**guaA (GMP synthase [glutamine-hydrolyzing]), Staphylococcus aureus [Q2G0Y6]**

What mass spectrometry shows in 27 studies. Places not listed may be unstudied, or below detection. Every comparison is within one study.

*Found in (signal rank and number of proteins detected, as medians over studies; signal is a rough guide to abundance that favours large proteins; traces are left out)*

- cultured cells  no. 130 of 1300 (22 studies, middle half 68 to 180)

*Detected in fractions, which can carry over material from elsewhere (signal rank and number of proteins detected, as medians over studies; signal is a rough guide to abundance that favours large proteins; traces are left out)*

- cultured cells, insoluble fraction  no. 50 of 600 (1 study)
- cultured cells, culture medium  no. 140 of 800 (3 studies, 94 to 180)

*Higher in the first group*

- Staphylococcus aureus JE2 (MRSA) cultures grown on agar | growth in milk vs growth on BHI | 1.5-fold (n=5)
- Staphylococcus aureus JE2 (MRSA) cultures grown on agar | growth in milk vs growth on bovine serum | 1.7-fold (n=5)

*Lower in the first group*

- S. aureus Newman cultured in TSB | crizotinib (0.5x MIC, 2 h) vs untreated | 2.3-fold (n=3)
- Staphylococcus aureus USA300 JE2 strains grown in Mueller-Hinton broth | monensin-resistant mutant 1 vs susceptible parent strain | 1.5-fold (n=2)
- Staphylococcus aureus USA300 JE2 strains grown in Mueller-Hinton broth | monensin-resistant mutant 2 vs susceptible parent strain | 1.4-fold (n=2)
- Staphylococcus aureus USA300 JE2 strains grown in Mueller-Hinton broth | monensin-resistant mutant 3 vs susceptible parent strain | 1.8-fold (n=2)
- Staphylococcus aureus USA300 JE2 strains grown in Mueller-Hinton broth | monensin-resistant mutant 4 vs susceptible parent strain | 1.3-fold (n=2)
- cells of Staphylococcus aureus USA300 LAC grown in TSB | 6 h vs 3 h of growth | 1.5-fold (n=4)
- cells of Staphylococcus aureus USA300 LAC grown in TSB | 16 h vs 3 h of growth | 1.6-fold (n=4)
- culture supernatant (secretome) of methicillin-resistant Staphylococcus aureus MRSA-1369 grown in chemically defined medium | SS1045B (0.5 uM, 18 h) vs DMSO vehicle | 1.3-fold (n=3)